## V-type proton ATPase 21 kDa proteolipid subunit c'' (vha-4) in Caenorhabditis elegans [G5EDB8]

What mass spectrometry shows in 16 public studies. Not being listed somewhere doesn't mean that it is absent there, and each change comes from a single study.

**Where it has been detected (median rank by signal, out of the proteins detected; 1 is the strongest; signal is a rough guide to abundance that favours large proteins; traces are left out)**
L4 larva: rank 1200 of 3800 (2 studies, 1100 to 1200)
intestine: rank 1100 of 2100 (1 study)
whole organism: rank 1800 of 5200 (2 studies, 480 to 3200)
whole body: rank 1900 of 5100 (4 studies, 1200 to 4000)
whole animal: rank 2300 of 5500 (2 studies, 1500 to 3200)
larva: rank 2300 of 3300 (1 study)
young adult: rank 3700 of 5400 (1 study)

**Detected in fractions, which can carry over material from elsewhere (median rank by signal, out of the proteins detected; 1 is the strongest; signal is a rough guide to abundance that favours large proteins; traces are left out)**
L4 larva, mitochondria: rank 840 of 5900 (1 study)

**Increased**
insoluble protein aggregates from Caenorhabditis elegans; day 6 vs day 0, wild type: 1.6× (n=3)
whole adult C. elegans worms; day 15 vs day 1 of adulthood, wild type: 1.8× (n=4)

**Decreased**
whole L1 larvae of Caenorhabditis elegans (wild type N2); UV-B (60 mJ/cm2, 6 h) vs mock treatment: 2× (n=5)
whole L1 larvae of Caenorhabditis elegans lin-52(n771) mutants; UV-B (60 mJ/cm2, 6 h) vs mock treatment: 2× (n=5)
whole adult C. elegans worms; daf-2(e1370) vs wild type, both at day 15 of adulthood: 3.3× (n=4)

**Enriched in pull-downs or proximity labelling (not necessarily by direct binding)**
anti-GFP immunoprecipitates from Caenorhabditis elegans animals; ENDU-2::EGFP pull-down vs control pull-down: quantified only in ENDU-2 IP (n=2)